ATP-dependent RNA helicase DDX1 (DDX1) in Homo sapiens [Q92499] (entries 1 to 284 of 1136)

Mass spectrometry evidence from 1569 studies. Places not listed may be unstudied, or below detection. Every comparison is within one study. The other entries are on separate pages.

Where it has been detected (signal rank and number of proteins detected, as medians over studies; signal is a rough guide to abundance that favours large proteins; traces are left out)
- CHP-212 cells | rank 6 of 1900 (1 study)
- TIG-3 cells | rank 68 of 6700 (1 study)
- osteosarcoma cells | rank 91 of 7100 (1 study)
- TEX cells | rank 89 of 6800 (1 study)
- cultured breast cell line | rank 110 of 6900 (1 study)
- LS180 cells | rank 140 of 11000 (1 study)
- fibroblasts (Homo sapiens with Human betaherpesvirus 5) | rank 110 of 6900 (1 study)
- SNU-C5 cells (Homo sapiens with Escherichia coli) | rank 140 of 9100 (1 study)
- D283 Med cells | rank 140 of 9600 (1 study)
- SNU-C5 cells | rank 140 of 8000 (1 study)
- RC-K8 cells | rank 140 of 7800 (1 study)
- NCI-H929 cells | rank 150 of 8500 (1 study)
- iPSC-derived neuronal cells | rank 150 of 7600 (1 study)
- SU.86.86 cells | rank 160 of 7900 (1 study)
- cervical squamous cell carcinoma cells | rank 150 of 6300 (1 study)
- iPSC-derived neural cells | rank 170 of 8300 (1 study)
- osteoblasts | rank 160 of 7100 (1 study)
- COR-L24 cells | rank 180 of 8500 (1 study)
- giant cell tumor of bone cells | rank 170 of 7000 (1 study)
- kidney tubular epithelial cells | rank 200 of 9200 (1 study)
- SCaBER cells | rank 150 of 5400 (1 study)
- mesangial cells | rank 170 of 6800 (1 study)
- SK-N-SH cells (Homo sapiens with Severe acute respiratory syndrome coronavirus 2) | rank 140 of 4600 (1 study)
- iPSC-derived retinal pigment epithelium | rank 180 of 7600 (1 study)
- epithelial cells | rank 120 of 2900 (1 study)
- SaOS-2 cells | rank 180 of 7000 (1 study)
- IMR-32 cells | rank 120 of 3200 (1 study)
- internal thoracic artery endothelial cells | rank 120 of 3000 (1 study)
- A549 cells (Homo sapiens with Simian adenovirus Y25 with Severe acute respiratory syndrome coronavirus 2) | rank 180 of 6400 (1 study)
- stem cell-derived cerebral organoids | rank 170 of 5600 (1 study)
- lentoid bodies | rank 220 of 8700 (1 study)
- pancreatic neuroendocrine neoplasm | rank 200 of 7000 (1 study)
- medulloblastoma | rank 210 of 7700 (2 studies, 170 to 250)
- OCI-Ly1 cells | rank 220 of 7900 (1 study)
- MDA-MB-231-LM2 cells | rank 180 of 5600 (1 study)
- LM2 cells | rank 210 of 7400 (1 study)
- JJN-3 cells | rank 220 of 8400 (1 study)
- fibroblasts (Homo sapiens with human cytomegalovirus) | rank 200 of 6600 (1 study)
- pluripotent stem cell-derived neurons | rank 160 of 4100 (1 study)
- AC16 cells (Homo sapiens with Severe acute respiratory syndrome coronavirus 2) | rank 170 of 4400 (1 study)
- fibroblasts (Homo sapiens with Murine respirovirus) | rank 220 of 7300 (1 study)
- TT cells | rank 230 of 8100 (1 study)
- HK-2 cells (Homo sapiens with Severe acute respiratory syndrome coronavirus 2) | rank 170 of 4300 (1 study)
- KG-1 cells | rank 200 of 6000 (1 study)
- HFFF2 cells (Homo sapiens with Human betaherpesvirus 5) | rank 220 of 6800 (1 study)
- naive T cells | rank 200 of 5400 (1 study)
- retinal pigment epithelium | rank 230 of 7100 (1 study)
- testis | rank 170 of 3900 (2 studies, 120 to 220)
- HFFF-TERT fibroblasts (Homo sapiens with Human betaherpesvirus 5) | rank 230 of 7000 (2 studies, 200 to 260)
- MRC-5 cells (Homo sapiens with Simian adenovirus Y25 with Severe acute respiratory syndrome coronavirus 2) | rank 220 of 5900 (1 study)
- bladder cancer cell lines | rank 200 of 4900 (1 study)
- MCF7 and T47D cells | rank 240 of 7400 (1 study)
- GSC456 glioblastoma stem cells | rank 240 of 7000 (1 study)
- memory T cells | rank 210 of 5500 (1 study)
- cortical organoids | rank 200 of 4800 (5 studies, 160 to 290)
- medulloblastoma tumor | rank 260 of 8300 (1 study)
- SNU-423 cells | rank 230 of 6600 (1 study)
- Hep3B2.1-7 cells | rank 230 of 6600 (1 study)
- GAMG cells | rank 240 of 7000 (2 studies, 170 to 310)
- bone marrow-derived mesenchymal stromal cells | rank 74 of 650 (1 study)
- iPSC-derived astrocytes (Homo sapiens with JC polyomavirus) | rank 250 of 7600 (1 study)
- DAOY cells | rank 220 of 5900 (2 studies, 130 to 320)
- 1321N1 cells | rank 300 of 11000 (1 study)
- SEM cells | rank 270 of 8100 (1 study)
- ME-1 cells | rank 220 of 5800 (1 study)
- luminal progenitor cells | rank 230 of 5800 (1 study)
- KM12 cells | rank 220 of 5500 (2 studies, 200 to 240)
- KYSE-270 cells | rank 270 of 8300 (1 study)
- WM239A cells | rank 260 of 7200 (1 study)
- THP-1 macrophages (Homo sapiens with Vaccinia virus) | rank 260 of 7200 (1 study)
- RS4;11 cells | rank 240 of 5800 (1 study)
- HFFF-TERT fibroblasts | rank 260 of 6900 (2 studies, 200 to 320)
- lymphoblastoid cells | rank 190 of 3600 (2 studies, 130 to 240)
- Mast97 cells | rank 300 of 8700 (1 study)
- MDA-MB-468 cells | rank 240 of 5600 (5 studies, 110 to 490)
- UM-UC-3 cells | rank 200 of 4100 (2 studies, 180 to 230)
- CD4+CCR6+ T cells | rank 220 of 5000 (1 study)
- 293T cells (Homo sapiens with Severe acute respiratory syndrome coronavirus 2) | rank 280 of 7600 (1 study)
- tumor | rank 250 of 6200 (1 study)
- iPS cells | rank 180 of 3400 (5 studies, 150 to 610)
- embryoid bodies | rank 270 of 7200 (1 study)
- A549-hACE2 cells | rank 260 of 6700 (1 study)
- NCI-H1568 cells | rank 270 of 7200 (1 study)
- HFFF-TERT fibroblasts (Homo sapiens with Vaccinia virus) | rank 270 of 6900 (2 studies, 190 to 350)
- differentiated neural progenitor cells | rank 250 of 5900 (1 study)
- A549 cells (Homo sapiens with Human adenovirus C serotype 5) | rank 250 of 5600 (1 study)
- SKOV3-IP1 cells | rank 260 of 6300 (1 study)
- A549-hACE2 cells (Homo sapiens with Severe acute respiratory syndrome coronavirus 2) | rank 280 of 6700 (1 study)
- Flp-In T-REx 293 cells | rank 310 of 8300 (1 study)
- MOLT-4 cells | rank 260 of 5600 (2 studies, 190 to 320)
- SET-2 cells | rank 260 of 5900 (1 study)
- 1BR3-hTERT cells | rank 300 of 7400 (1 study)
- SD-1 cells | rank 260 of 5700 (1 study)
- U1 cells (Homo sapiens with Human immunodeficiency virus 1) | rank 280 of 6400 (1 study)
- peripheral blood leukocytes | rank 220 of 4100 (1 study)
- A549-ACE2 cells | rank 260 of 5700 (3 studies, 220 to 640)
- CD34+ hematopoietic stem/progenitor cells | rank 300 of 7000 (1 study)
- ERα-CALUX cells | rank 240 of 4700 (1 study)
- chronic lymphocytic leukemia cells | rank 220 of 3800 (3 studies, 170 to 410)
- A549-ACE2 cells (Homo sapiens with Severe acute respiratory syndrome coronavirus 2) | rank 270 of 5700 (3 studies, 260 to 590)
- EOL-1 cells | rank 280 of 5900 (1 study)
- ovarian clear cell carcinoma cells | rank 290 of 6100 (1 study)
- U2OS cells | rank 260 of 4800 (20 studies, middle half 170 to 460)
- PL-21 cells | rank 280 of 5700 (1 study)
- lymphoma cell lines | rank 360 of 9100 (1 study)
- MCF7-TR cells | rank 210 of 3100 (1 study)
- acute myeloid leukemia cells | rank 250 of 4300 (1 study)
- SW1710 cells | rank 190 of 2500 (1 study)
- cartilage chondrocytes | rank 210 of 3100 (1 study)
- Ewing sarcoma xenograft tumors (Homo sapiens with Mus musculus) | rank 280 of 5600 (1 study)
- UT-7 cells | rank 290 of 5900 (1 study)
- synovial membrane | rank 320 of 7000 (1 study)
- cortical plate | rank 190 of 2600 (1 study)
- HEK293T cells (Homo sapiens with Severe acute respiratory syndrome coronavirus 2) | rank 280 of 5200 (1 study)
- A673 cells | rank 290 of 5900 (2 studies, 230 to 360)
- iPSC-derived cardiac cells | rank 320 of 6800 (1 study)
- NALM-6 cells | rank 350 of 8100 (1 study)
- LN-229 cells | rank 210 of 2900 (1 study)
- B-ALL cells | rank 160 of 1800 (1 study)
- pericytes | rank 310 of 6500 (1 study)
- HaCaT cells (Homo sapiens with Human alphaherpesvirus 1) | rank 300 of 5800 (1 study)
- MRC-5 cells | rank 230 of 3500 (3 studies, 190 to 460)
- SK-N-BE(2) cells (Homo sapiens with Human alphaherpesvirus 3) | rank 300 of 5600 (1 study)
- RKO cells | rank 290 of 5200 (9 studies, middle half 230 to 350)
- 293T cells | rank 290 of 5400 (2 studies, 270 to 310)
- bone marrow mesenchymal stromal cells | rank 280 of 4800 (2 studies, 250 to 300)
- OCI-AML5 cells | rank 300 of 5900 (1 study)
- HEL92.1.7 cells | rank 300 of 5800 (1 study)
- kidney tubules | rank 280 of 5000 (1 study)
- SK-MEL-28 cells | rank 340 of 7000 (2 studies, 190 to 480)
- Caco-2 cells (Homo sapiens with Severe acute respiratory syndrome coronavirus 2) | rank 290 of 5100 (4 studies, 210 to 300)
- Ewing sarcoma cells | rank 340 of 7300 (1 study)
- SIG-M5 cells | rank 310 of 5800 (1 study)
- Tig120 fibroblasts | rank 240 of 3500 (1 study)
- HFFF2 cells | rank 330 of 6700 (1 study)
- bone marrow mesenchymal stem cells | rank 260 of 4000 (3 studies, 140 to 1100)
- WaGa cells (Homo sapiens with Merkel cell polyomavirus) | rank 260 of 4200 (1 study)
- LNCaP AI cells | rank 340 of 6700 (1 study)
- myospheres | rank 200 of 2500 (1 study)
- stem cell-derived cardiomyocyte aggregates | rank 260 of 4000 (1 study)
- T2 cells | rank 280 of 4700 (1 study)
- PeTa cells | rank 250 of 3700 (1 study)
- cancer-associated fibroblasts | rank 340 of 6700 (2 studies, 310 to 370)
- LS1034 cells | rank 370 of 7900 (1 study)
- HCA2 fibroblasts | rank 190 of 2000 (1 study)
- A549 cells (Homo sapiens with Influenza B virus) | rank 310 of 5300 (1 study)
- frontal lobe | rank 230 of 3000 (1 study)
- SUM159PT cells | rank 320 of 5600 (6 studies, 140 to 810)
- KM12L4a cells | rank 320 of 5600 (1 study)
- telencephalic organoids | rank 330 of 5900 (1 study)
- urothelial tumor cells | rank 260 of 3700 (1 study)
- A549 cells (Homo sapiens with Influenza A virus) | rank 360 of 7100 (4 studies, 200 to 890)
- BT-474 cells | rank 330 of 5800 (4 studies, 160 to 790)
- EGI-1 cells | rank 330 of 5800 (1 study)
- urothelial tumoroids | rank 270 of 3800 (1 study)
- K029A cells | rank 350 of 6600 (1 study)
- KBM-7 cells | rank 380 of 7500 (1 study)
- PC-3 cells | rank 340 of 5800 (10 studies, middle half 300 to 640)
- craniopharyngioma | rank 260 of 3600 (1 study)
- OKF6/TERT1 cells | rank 280 of 4100 (1 study)
- SiHa cells (Homo sapiens with Human papillomavirus type 16) | rank 280 of 3900 (1 study)
- HLE-B3 cells | rank 300 of 4600 (1 study)
- CHME3 cells | rank 270 of 3800 (1 study)
- U937 cells | rank 330 of 5400 (6 studies, 190 to 780)
- PNT1A cells | rank 320 of 5300 (1 study)
- cultured cancer cells | rank 410 of 8300 (1 study)
- PLB-985 cells | rank 340 of 5900 (1 study)
- neural progenitor cells | rank 340 of 5700 (5 studies, 320 to 650)
- SW480 cells | rank 360 of 6500 (9 studies, middle half 330 to 460)
- LUHMES cells | rank 310 of 4700 (2 studies, 110 to 510)
- HCCLM3 cells | rank 350 of 5800 (1 study)
- Jurkat cells | rank 340 of 5600 (19 studies, middle half 240 to 460)
- iPSC-derived podocytes | rank 270 of 3400 (1 study)
- astrocytes (Homo sapiens with Severe acute respiratory syndrome coronavirus 2) | rank 340 of 5600 (1 study)
- placenta barrier model | rank 380 of 7000 (1 study)
- SW1463 cells | rank 430 of 8600 (1 study)
- SCC13 cells | rank 300 of 4400 (1 study)
- dentate gyrus | rank 320 of 4900 (1 study)
- SW1990 cells | rank 390 of 7000 (1 study)
- QBI-293 cells | rank 390 of 7000 (1 study)
- ACH-3P cells | rank 240 of 2600 (1 study)
- ABC-1 cells | rank 270 of 3300 (1 study)
- peripheral blood leukemia cells | rank 350 of 5600 (3 studies, 280 to 390)
- astrocytes (Homo sapiens with Human immunodeficiency virus 1 with Severe acute respiratory syndrome coronavirus 2) | rank 350 of 5600 (1 study)
- BJ-5ta cells | rank 380 of 6400 (1 study)
- organotypic epidermis | rank 390 of 6700 (1 study)
- A375R cells | rank 360 of 5600 (1 study)
- Hs 578T cells | rank 360 of 5600 (2 studies, 260 to 450)
- N/TERT keratinocytes | rank 330 of 4700 (1 study)
- HFF-1 cells (Homo sapiens with Human betaherpesvirus 5) | rank 340 of 5100 (1 study)
- neurons | rank 360 of 5800 (1 study)
- NCH82 cells | rank 240 of 2600 (1 study)
- N/TERT-1 keratinocytes | rank 400 of 6900 (1 study)
- iPSC-derived neurons | rank 390 of 6800 (6 studies, 150 to 880)
- H4 cells | rank 340 of 5100 (1 study)
- mammary epithelial and breast cancer cell lines | rank 320 of 4300 (1 study)
- NLF cells | rank 290 of 3600 (1 study)
- trophectoderm-like cells | rank 450 of 8600 (1 study)
- brain microvascular endothelial cells | rank 340 of 4900 (5 studies, 330 to 880)
- induced pluripotent stem cells | rank 400 of 7000 (20 studies, middle half 310 to 520)
- SW480 and SW620 cells | rank 290 of 3700 (1 study)
- oocytes | rank 210 of 1900 (1 study)
- tumor pericytes | rank 360 of 5600 (1 study)
- H9 embryonic stem cells | rank 330 of 4600 (1 study)
- low-grade serous ovarian carcinoma cell lines | rank 360 of 5500 (1 study)
- Huh7 cells (Homo sapiens with Severe acute respiratory syndrome coronavirus 2) | rank 380 of 5900 (2 studies, 240 to 520)
- cancer cell lines | rank 410 of 6900 (2 studies, 300 to 520)
- A549 cells | rank 390 of 6200 (33 studies, middle half 300 to 630)
- peripheral blood AML blasts | rank 370 of 5500 (1 study)
- neural stem cell spheroids | rank 260 of 2600 (1 study)
- Merkel cell carcinoma xenograft tumor (Homo sapiens with Mus musculus) | rank 520 of 11000 (1 study)
- HEK293T cells | rank 360 of 5100 (48 studies, middle half 280 to 470)
- EA.hy926 cells | rank 440 of 7900 (2 studies, 370 to 520)
- SGBS preadipocytes | rank 260 of 2600 (1 study)
- A-498 cells | rank 370 of 5300 (2 studies, 320 to 420)
- JeKo-1 cells | rank 370 of 5500 (1 study)
- cultured adipocytes | rank 390 of 6000 (1 study)
- SKM-1 cells | rank 390 of 6000 (1 study)
- bone marrow plasma cells | rank 350 of 4900 (2 studies, 180 to 530)
- ventricular zone | rank 260 of 2600 (1 study)
- meibomian gland carcinoma cells | rank 310 of 3800 (1 study)
- MM6 cells | rank 390 of 5900 (1 study)
- pancreatic duct-like organoids | rank 370 of 5200 (2 studies, 290 to 440)
- NCM460 cells | rank 190 of 1300 (1 study)
- mobilized peripheral blood CD34+ cells | rank 470 of 8300 (1 study)
- VM-Cub-1 cells | rank 250 of 2400 (1 study)
- DLD-1 cells | rank 320 of 3800 (9 studies, middle half 270 to 360)
- RERF-LC-KJ cells | rank 300 of 3300 (1 study)
- iPSC-derived cardioids | rank 350 of 4600 (1 study)
- induced neurons | rank 400 of 5900 (5 studies, 290 to 960)
- mesenchymal stem cells | rank 360 of 4800 (4 studies, 240 to 520)
- CD34+ bone marrow cells | rank 330 of 4100 (1 study)
- melanoma | rank 440 of 7300 (3 studies, 420 to 1300)
- OVCAR-8 cells | rank 400 of 6000 (3 studies, 210 to 1000)
- PSN1 cells | rank 490 of 8900 (1 study)
- double-positive cells | rank 400 of 5800 (1 study)
- SK-N-BE(2) cells | rank 420 of 6600 (2 studies, 280 to 570)
- embryonic stem cells | rank 440 of 7100 (6 studies, 260 to 1600)
- OECM-1 cells | rank 430 of 6700 (1 study)
- KM12C cells | rank 430 of 6800 (1 study)
- A549 cells (Homo sapiens with Severe acute respiratory syndrome coronavirus 2) | rank 340 of 4100 (4 studies, 290 to 520)
- gastric cancer cell lines | rank 460 of 7500 (1 study)
- HFFF-TERT fibroblasts (Homo sapiens with human cytomegalovirus) | rank 400 of 5800 (1 study)
- thymus | rank 290 of 3100 (1 study)
- valve interstitial cells | rank 460 of 7600 (1 study)
- UPMM3 cells | rank 300 of 3200 (1 study)
- H1792 cells | rank 290 of 2900 (1 study)
- prostate tumor orthograft (Homo sapiens with Mus musculus) | rank 290 of 3000 (1 study)
- Purkinje cells | rank 310 of 3400 (1 study)
- PEER cells | rank 310 of 3400 (1 study)
- hESC-derived organoids | rank 460 of 7200 (1 study)
- ML-2 cells | rank 410 of 5800 (1 study)
- NT2-D1 cells | rank 380 of 4800 (1 study)
- GP2d cells | rank 430 of 6200 (1 study)
- differentiated neurons | rank 310 of 3200 (1 study)
- MEL202 R625G-DEG cells | rank 490 of 7900 (1 study)
- HAP1 cells | rank 460 of 7000 (12 studies, middle half 270 to 560)
- conventional CD4+ T cells | rank 300 of 3000 (1 study)
- iPSC-derived cortical neurons | rank 410 of 5500 (2 studies, 260 to 560)
- midbrain organoids | rank 360 of 4400 (2 studies, 280 to 450)
- pancreatic islets | rank 380 of 4700 (3 studies, 310 to 440)
- Ishikawa cells | rank 410 of 5400 (2 studies, 390 to 420)
- VL-17A cells | rank 440 of 6100 (1 study)
- glioma stem cells | rank 470 of 7000 (3 studies, 380 to 810)
- iris | rank 290 of 2800 (1 study)
- liver sinusoidal endothelial cells | rank 460 of 6800 (1 study)
- A431/CCKBR cells | rank 330 of 3500 (1 study)
- DKFZ-BT66 cells | rank 420 of 5700 (1 study)
- induced regulatory T cells | rank 330 of 3500 (1 study)
- myoblasts (Homo sapiens with Zika virus) | rank 320 of 3300 (1 study)
- MKL-1 cells (Homo sapiens with Merkel cell polyomavirus) | rank 350 of 3900 (1 study)
- UPMD2 cells | rank 320 of 3200 (1 study)
- coronary artery smooth muscle cells | rank 340 of 3600 (2 studies, 300 to 380)
- cerebral organoids | rank 420 of 5400 (9 studies, middle half 320 to 590)
- trophoblast stem cells | rank 410 of 5200 (2 studies, 240 to 580)
- exocrine pancreas | rank 440 of 5800 (2 studies, 350 to 520)
- MD55A3 cells | rank 500 of 7700 (1 study)
- iPSC-derived endothelial cells | rank 470 of 6700 (1 study)
- NB4 cells | rank 400 of 4900 (2 studies, 370 to 440)
- 143B cells | rank 390 of 4500 (1 study)
- fibroblasts | rank 440 of 5700 (6 studies, 180 to 560)
- imBMEP-A cells | rank 350 of 3500 (1 study)
- 92-1 cells | rank 320 of 2900 (1 study)
- SW48 cells | rank 340 of 3400 (1 study)